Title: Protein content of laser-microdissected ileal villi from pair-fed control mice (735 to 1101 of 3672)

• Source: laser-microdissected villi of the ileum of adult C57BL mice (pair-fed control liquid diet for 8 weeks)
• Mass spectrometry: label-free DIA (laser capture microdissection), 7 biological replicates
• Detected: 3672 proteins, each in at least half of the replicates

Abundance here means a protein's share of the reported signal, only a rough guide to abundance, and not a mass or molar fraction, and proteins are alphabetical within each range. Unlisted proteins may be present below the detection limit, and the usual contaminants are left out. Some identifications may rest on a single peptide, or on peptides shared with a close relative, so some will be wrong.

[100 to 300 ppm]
• Abcb10 ATP-binding cassette sub-family B member 10, mitochondrial
• Abcb7 Iron-sulfur clusters transporter ABCB7, mitochondrial
• Abcb9 ABC-type oligopeptide transporter ABCB9
• Abcg5 ATP-binding cassette sub-family G member 5
• Abhd12 Lysophosphatidylserine lipase ABHD12
• Acaca Acetyl-CoA carboxylase 1
• Acad11 Acyl-CoA dehydrogenase family member 11
• Acin1 Apoptotic chromatin condensation inducer in the nucleus
• Acsl1 Long-chain-fatty-acid--CoA ligase 1
• Actn1 Alpha-actinin-1
• Afg2b ATPase family gene 2 protein homolog B
• Agmo Alkylglycerol monooxygenase
• Agpat1 1-acyl-sn-glycerol-3-phosphate acyltransferase alpha
• Ak2 Adenylate kinase 2, mitochondrial
• Aldh9a1 4-trimethylaminobutyraldehyde dehydrogenase
• Aldoa Fructose-bisphosphate aldolase A
• Aldob Fructose-bisphosphate aldolase B
• Alg2 Alpha-1,3/1,6-mannosyltransferase ALG2
• Alg8 Dolichyl pyrophosphate Glc1Man9GlcNAc2 alpha-1,3-glucosyltransferase
• Ano10 Anoctamin-10
• Ano6 Anoctamin-6
• Apoe Apolipoprotein E
• Apoo MICOS complex subunit Mic26
• Arcn1 Coatomer subunit delta
• Arfip1 Arfaptin-1
• Armc10 Armadillo repeat-containing protein 10
• Arpc1b Actin-related protein 2/3 complex subunit 1B
• As3mt Arsenite methyltransferase
• Asb6 Ankyrin repeat and SOCS box protein 6
• Atl2 Atlastin-2
• Atl3 Atlastin-3
• Atp5pf ATP synthase peripheral stalk subunit F6, mitochondrial
• Atp5po ATP synthase peripheral stalk subunit OSCP, mitochondrial
• Atrx Transcriptional regulator ATRX
• B3gnt3 N-acetyllactosaminide beta-1,3-N-acetylglucosaminyltransferase 3
• Bax Apoptosis regulator BAX
• Bcl2l15 Bcl-2-like protein 15
• Bcs1l Mitochondrial chaperone BCS1
• C1qbp Complement component 1 Q subcomponent-binding protein, mitochondrial
• C5ar1 C5a anaphylatoxin chemotactic receptor 1
• Cab39 Calcium-binding protein 39
• Cab39l Calcium-binding protein 39-like
• Calu Calumenin
• Camk2d Calcium/calmodulin-dependent protein kinase type II subunit delta
• Cant1 Soluble calcium-activated nucleotidase 1
• Cap1 Adenylyl cyclase-associated protein 1
• Capn1 Calpain-1 catalytic subunit
• Cat Catalase
• Cbr1 Carbonyl reductase [NADPH] 1
• Ccdc47 PAT complex subunit CCDC47
• Ccdc90b Coiled-coil domain-containing protein 90B, mitochondrial
• Cct3 T-complex protein 1 subunit gamma
• Cct4 T-complex protein 1 subunit delta
• Cd47 Leukocyte surface antigen CD47
• Cd82 CD82 antigen
• Cd9 CD9 antigen
• Cdc5l Cell division cycle 5-like protein
• Cdh13 Cadherin-13
• Cdk9 Cyclin-dependent kinase 9
• Ceacam20 Cell adhesion molecule CEACAM20
• Ces2c Acylcarnitine hydrolase
• Cgn Cingulin
• Cgref1 Cell growth regulator with EF hand domain protein 1
• Clic1 Chloride intracellular channel protein 1
• Clic5 Chloride intracellular channel protein 5
• Clu Clusterin
• Cog2 Conserved oligomeric Golgi complex subunit 2
• Copg2 Coatomer subunit gamma-2
• Copz1 Coatomer subunit zeta-1
• Coq4 Ubiquinone biosynthesis protein COQ4 homolog, mitochondrial
• Coro1c Coronin-1C
• Coro2a Coronin-2A
• Cpne3 Copine-3
• Cs Citrate synthase, mitochondrial
• Csnk2a1 Casein kinase II subunit alpha
• Cubn Cubilin
• Cxadr Coxsackievirus and adenovirus receptor homolog
• Cyfip1 Cytoplasmic FMR1-interacting protein 1
• Cyp4b1 Cytochrome P450 4B1
• Cyp4v2 Cytochrome P450 4V2
• Cystm1 Cysteine-rich and transmembrane domain-containing protein 1
• D17h6s53e Uncharacterized protein C6orf47 homolog
• Dcakd Dephospho-CoA kinase domain-containing protein
• Ddx1 ATP-dependent RNA helicase DDX1
• Ddx3x ATP-dependent RNA helicase DDX3X
• Dgka Diacylglycerol kinase alpha
• Diaph1 Protein diaphanous homolog 1
• Dlat Dihydrolipoyllysine-residue acetyltransferase component of pyruvate dehydrogenase complex, mitochondrial
• Dnaja1 DnaJ homolog subfamily A member 1
• Dnajc11 DnaJ homolog subfamily C member 11
• Dnm2 Dynamin-2
• Dock1 Dedicator of cytokinesis protein 1
• Dock7 Dedicator of cytokinesis protein 7
• Dsc2 Desmocollin-2
• Dtx3l E3 ubiquitin-protein ligase DTX3L
• Dync1li1 Cytoplasmic dynein 1 light intermediate chain 1
• Eci1 Enoyl-CoA delta isomerase 1, mitochondrial
• Efnb1 Ephrin-B1
• Eftud2 116 kDa U5 small nuclear ribonucleoprotein component
• Ehd2 EH domain-containing protein 2
• Ehd3 EH domain-containing protein 3
• Eif3a Eukaryotic translation initiation factor 3 subunit A
• Eif4a1 Eukaryotic initiation factor 4A-I
• Eif5a Eukaryotic translation initiation factor 5A-1
• Elavl1 ELAV-like protein 1
• Emc3 ER membrane protein complex subunit 3
• Emc7 Endoplasmic reticulum membrane protein complex subunit 7
• Endod1 Endonuclease domain-containing 1 protein
• Entpd1 Ectonucleoside triphosphate diphosphohydrolase 1
• Eprs1 Bifunctional glutamate/proline--tRNA ligase
• Erap1 Endoplasmic reticulum aminopeptidase 1
• Erbin Erbin
• Erg28 Ergosterol biosynthetic protein 28 homolog
• Erlin1 Erlin-1
• Esyt1 Extended synaptotagmin-1
• Esyt2 Extended synaptotagmin-2
• Exoc3l4 Exocyst complex component 3-like protein 4
• Faah Fatty-acid amide hydrolase 1
• Faf2 FAS-associated factor 2
• FAM120A Constitutive coactivator of PPAR-gamma-like protein 1
• Fam234a Protein FAM234A
• Fam241b Protein FAM241B
• Fam98b Protein FAM98B
• Farp1 FERM, ARHGEF and pleckstrin domain-containing protein 1
• Fasn Fatty acid synthase
• Fbl rRNA 2'-O-methyltransferase fibrillarin
• Fcgrt IgG receptor FcRn large subunit p51
• Fga Fibrinogen alpha chain
• Fgb Fibrinogen beta chain
• Fgg Fibrinogen gamma chain
• Fhl1 Four and a half LIM domains protein 1
• Fis1 Mitochondrial fission 1 protein
• Fkbp11 Peptidyl-prolyl cis-trans isomerase FKBP11
• Fkbp2 Peptidyl-prolyl cis-trans isomerase FKBP2
• Fkbp8 Peptidyl-prolyl cis-trans isomerase FKBP8
• Fmo4 Dimethylaniline monooxygenase [N-oxide-forming] 4
• Fus RNA-binding protein FUS
• Fut8 Alpha-(1,6)-fucosyltransferase
• Galnt12 Polypeptide N-acetylgalactosaminyltransferase 12
• Galnt4 Polypeptide N-acetylgalactosaminyltransferase 4
• Ganab Neutral alpha-glucosidase AB
• Gdi2 Rab GDP dissociation inhibitor beta
• Gfpt2 Glutamine--fructose-6-phosphate aminotransferase [isomerizing] 2
• Gk Glycerol kinase
• Glyr1 Cytokine-like nuclear factor N-PAC
• Gnao1 Guanine nucleotide-binding protein G(o) subunit alpha
• Gnas Guanine nucleotide-binding protein G(s) subunit alpha isoforms short
• Gng2 Guanine nucleotide-binding protein G(I)/G(S)/G(O) subunit gamma-2
• Got2 Aspartate aminotransferase, mitochondrial
• Gpaa1 GPI-anchor transamidase component GPAA1
• Gsr Glutathione reductase, mitochondrial
• Gsto1 Glutathione S-transferase omega-1
• H1-0 Histone H1.0
• H2ax Histone H2AX
• Hacd3 Very-long-chain (3R)-3-hydroxyacyl-CoA dehydratase 3
• Hnrnpa3 Heterogeneous nuclear ribonucleoprotein A3
• Hnrnpf Heterogeneous nuclear ribonucleoprotein F
• Hnrnph1 Heterogeneous nuclear ribonucleoprotein H
• Hnrnpk Heterogeneous nuclear ribonucleoprotein K
• Hnrnpul2 Heterogeneous nuclear ribonucleoprotein U-like protein 2
• Hp1bp3 Heterochromatin protein 1-binding protein 3
• Hprt1 Hypoxanthine-guanine phosphoribosyltransferase
• Hsd3b3 3 beta-hydroxysteroid dehydrogenase/Delta 5-->4-isomerase type 3
• Hsp90aa1 Heat shock protein HSP 90-alpha
• Hspa2 Heat shock-related 70 kDa protein 2
• Iars1 Isoleucine--tRNA ligase, cytoplasmic
• Idh3a Isocitrate dehydrogenase [NAD] subunit alpha, mitochondrial
• Ifit1 Antiviral innate immune response effector IFIT1
• Igkc Immunoglobulin kappa constant
• Itgb2 Integrin beta-2
• Itih1 Inter-alpha-trypsin inhibitor heavy chain H1
• Keap1 Kelch-like ECH-associated protein 1
• Khsrp Far upstream element-binding protein 2
• Klc4 Kinesin light chain 4
• L1cam Neural cell adhesion molecule L1
• Lad1 Ladinin-1
• Lama4 Laminin subunit alpha-4
• Lars1 Leucine--tRNA ligase, cytoplasmic
• Lasp1 LIM and SH3 domain protein 1
• Lima1 LIM domain and actin-binding protein 1
• Lipe Hormone-sensitive lipase
• Lman2l VIP36-like protein
• Loxhd1 Lipoxygenase homology domain-containing protein 1
• Lrba Lipopolysaccharide-responsive and beige-like anchor protein
• Lrp1 Prolow-density lipoprotein receptor-related protein 1
• Lrpprc Leucine-rich PPR motif-containing protein, mitochondrial
• Lrrc1 Leucine-rich repeat-containing protein 1
• Ly75 Lymphocyte antigen 75
• Lyn Tyrosine-protein kinase Lyn
• Man1a1 Mannosyl-oligosaccharide 1,2-alpha-mannosidase IA
• Map4 Microtubule-associated protein 4
• Marf1 Meiosis regulator and mRNA stability factor 1
• Mcam Cell surface glycoprotein MUC18
• Mcfd2 Multiple coagulation factor deficiency protein 2 homolog
• Mdh1 Malate dehydrogenase, cytoplasmic
• Mia2 Melanoma inhibitory activity protein 2
• Micu1 Calcium uptake protein 1, mitochondrial
• Misp Mitotic interactor and substrate of PLK1
• Mme Neprilysin
• Mogat2 2-acylglycerol O-acyltransferase 2
• Msra Mitochondrial peptide methionine sulfoxide reductase
• Mtnd1 NADH-ubiquinone oxidoreductase chain 1
• Mtx1 Metaxin-1
• Myadm Myeloid-associated differentiation marker
• Mybbp1a Myb-binding protein 1A
• Mylk Myosin light chain kinase, smooth muscle
• Ndufa10 NADH dehydrogenase [ubiquinone] 1 alpha subcomplex subunit 10, mitochondrial
• Ndufb4 NADH dehydrogenase [ubiquinone] 1 beta subcomplex subunit 4
• Ndufs1 NADH-ubiquinone oxidoreductase 75 kDa subunit, mitochondrial
• Ndufs2 NADH dehydrogenase [ubiquinone] iron-sulfur protein 2, mitochondrial
• Ndufs8 NADH dehydrogenase [ubiquinone] iron-sulfur protein 8, mitochondrial
• Nid2 Nidogen-2
• Nlrp6 NACHT, LRR and PYD domains-containing protein 6
• Nmes1 Normal mucosa of esophagus-specific gene 1 protein
• Nnt NAD(P) transhydrogenase, mitochondrial
• Nop56 Nucleolar protein 56
• Npepps Puromycin-sensitive aminopeptidase
• Npm1 Nucleophosmin
• Nt5c3b 7-methylguanosine phosphate-specific 5'-nucleotidase
• Nup155 Nuclear pore complex protein Nup155
• Ociad1 OCIA domain-containing protein 1
• Osbp Oxysterol-binding protein 1
• Parp14 Protein mono-ADP-ribosyltransferase PARP14
• Pcbp1 Poly(rC)-binding protein 1
• Pdia4 Protein disulfide-isomerase A4
• Pepd Xaa-Pro dipeptidase
• Pfkp ATP-dependent 6-phosphofructokinase, platelet type
• Pigk GPI-anchor transamidase
• Pigr Polymeric immunoglobulin receptor
• Pigs GPI-anchor transamidase component PIGS
• Pklr Pyruvate kinase PKLR
• Plin3 Perilipin-3
• Plscr1 Phospholipid scramblase 1
• Pmfbp1 Polyamine-modulated factor 1-binding protein 1
• Pmm2 Phosphomannomutase 2
• Pnpla6 Patatin-like phospholipase domain-containing protein 6
• Pon2 Serum paraoxonase/arylesterase 2
• Ppia Peptidyl-prolyl cis-trans isomerase A
• Ppl Periplakin
• Praf2 PRA1 family protein 2
• Prdx6 Peroxiredoxin-6
• Prkar2a cAMP-dependent protein kinase type II-alpha regulatory subunit
• Prxl2b Prostamide/prostaglandin F synthase
• Psma4 Proteasome subunit alpha type-4
• Psma7 Proteasome subunit alpha type-7
• Psmb7 Proteasome subunit beta type-7
• Psmc5 26S proteasome regulatory subunit 8
• Psmd1 26S proteasome non-ATPase regulatory subunit 1
• Psmd12 26S proteasome non-ATPase regulatory subunit 12
• Psmd14 26S proteasome non-ATPase regulatory subunit 14
• Psmd8 26S proteasome non-ATPase regulatory subunit 8
• Ptbp1 Polypyrimidine tract-binding protein 1
• Pzp Pregnancy zone protein
• Rab3gap1 Rab3 GTPase-activating protein catalytic subunit
• Rab5a Ras-related protein Rab-5A
• Rab8a Ras-related protein Rab-8A
• Rab8b Ras-related protein Rab-8B
• Raly RNA-binding protein Raly
• Rars1 Arginine--tRNA ligase, cytoplasmic
• Rbm39 RNA-binding protein 39
• Rbp3 Retinol-binding protein 3
• Rdh16 Retinol dehydrogenase 16
• Rdh7 Retinol dehydrogenase 7
• Rer1 Protein RER1
• Rhot1 Mitochondrial Rho GTPase 1
• Rhot2 Mitochondrial Rho GTPase 2
• Rmdn3 Regulator of microtubule dynamics protein 3
• Rnf213 E3 ubiquitin-protein ligase RNF213
• Rnh1 Ribonuclease inhibitor
• Rpl18a Large ribosomal subunit protein eL20
• Rpl26 Large ribosomal subunit protein uL24
• Rpl31 Large ribosomal subunit protein eL31
• Rpp38 Ribonuclease P protein subunit p38
• Rps12 Small ribosomal subunit protein eS12
• Rps24 Small ribosomal subunit protein eS24
• Rps27l Small ribosomal subunit protein eS27-like
• Rps28 Small ribosomal subunit protein eS28
• Rps5 Small ribosomal subunit protein uS7
• Rps6ka1 Ribosomal protein S6 kinase alpha-1
• Rtn1 Reticulon-1
• Samhd1 Deoxynucleoside triphosphate triphosphohydrolase SAMHD1
• Scamp2 Secretory carrier-associated membrane protein 2
• Scarb2 Lysosome membrane protein 2
• Scin Scinderin
• Scp2 Sterol carrier protein 2
• Sec24a Protein transport protein Sec24A
• Sec63 Translocation protein SEC63 homolog
• Serpinb6 Serpin B6
• Sf3b1 Splicing factor 3B subunit 1
• Sfpq Splicing factor, proline- and glutamine-rich
• Sfxn3 Sideroflexin-3
• Sgpl1 Sphingosine-1-phosphate lyase 1
• Sh3glb1 Endophilin-B1
• Slc12a2 Solute carrier family 12 member 2
• Slc25a13 Electrogenic aspartate/glutamate antiporter SLC25A13, mitochondrial
• Slc25a15 Mitochondrial ornithine transporter 1
• Slc26a3 Chloride anion exchanger
• Slc35c1 GDP-fucose transporter 1
• Slc39a11 Zinc transporter ZIP11
• Slc4a4 Electrogenic sodium bicarbonate cotransporter 1
• Slc5a8 Sodium-coupled monocarboxylate transporter 1
• Slc67a1 Solute carrier family 22 member 18
• Slc6a6 Sodium- and chloride-dependent taurine transporter
• Slc7a7 Y+L amino acid transporter 1
• Slc9c1 Solute carrier family 9 member C1
• Slmap Sarcolemmal membrane-associated protein
• Smc1a Structural maintenance of chromosomes protein 1A
• Smc3 Structural maintenance of chromosomes protein 3
• Smpd3 Sphingomyelin phosphodiesterase 3
• Snrnp200 U5 small nuclear ribonucleoprotein 200 kDa helicase
• Snrnp70 U1 small nuclear ribonucleoprotein 70 kDa
• Snx2 Sorting nexin-2
• Snx5 Sorting nexin-5
• Snx7 Sorting nexin-7
• Snx9 Sorting nexin-9
• Soat2 Sterol O-acyltransferase 2
• Sort1 Sortilin
• Sptlc1 Serine palmitoyltransferase 1
• Sqle Squalene monooxygenase
• Srcin1 SRC kinase signaling inhibitor 1
• Srp68 Signal recognition particle subunit SRP68
• Srpra Signal recognition particle receptor subunit alpha
• Srsf1 Serine/arginine-rich splicing factor 1
• Ssbp1 Single-stranded DNA-binding protein, mitochondrial
• St14 Suppressor of tumorigenicity 14 protein homolog
• Steap3 Metalloreductase STEAP3
• Stim1 Stromal interaction molecule 1
• Stoml2 Stomatin-like protein 2, mitochondrial
• Strn Striatin
• Stx7 Syntaxin-7
• Suclg2 Succinate--CoA ligase [GDP-forming] subunit beta, mitochondrial
• Sult1d1 Sulfotransferase 1 family member D1
• Supt16h FACT complex subunit SPT16
• Svip Small VCP/p97-interacting protein
• Syne2 Nesprin-2
• Tap1 Antigen peptide transporter 1
• Tap2 Antigen peptide transporter 2
• Tbrg4 FAST kinase domain-containing protein 4
• Tln1 Talin-1
• Tm9sf1 Transmembrane 9 superfamily member 1
• Tmed9 Transmembrane emp24 domain-containing protein 9
• Tmem11 Transmembrane protein 11, mitochondrial
• Tmem126a Transmembrane protein 126A
• Tmem135 Transmembrane protein 135
• Tmem19 Transmembrane protein 19
• Tpd52 Tumor protein D52
• Tpm4 Tropomyosin alpha-4 chain
• Tpr Nucleoprotein TPR
• Tradd Tumor necrosis factor receptor type 1-associated DEATH domain protein
• Trim31 E3 ubiquitin-protein ligase TRIM31
• Ttc21b Tetratricopeptide repeat protein 21B
• Tut7 Terminal uridylyltransferase 7
• Txndc5 Thioredoxin domain-containing protein 5
• Ubxn4 UBX domain-containing protein 4
• Upf1 Regulator of nonsense transcripts 1
• Uqcrc1 Cytochrome b-c1 complex subunit 1, mitochondrial
• Usp5 Ubiquitin carboxyl-terminal hydrolase 5
• Vcl Vinculin
• Vps16 Vacuolar protein sorting-associated protein 16 homolog
• Vwa8 von Willebrand factor A domain-containing protein 8
• Xdh Xanthine dehydrogenase/oxidase
• Xpo1 Exportin-1
• Xrn1 5'-3' exoribonuclease 1
• Yipf1 Protein YIPF1
• Yipf3 Protein YIPF3
• Ywhae 14-3-3 protein epsilon
• Zdhhc13 Palmitoyltransferase ZDHHC13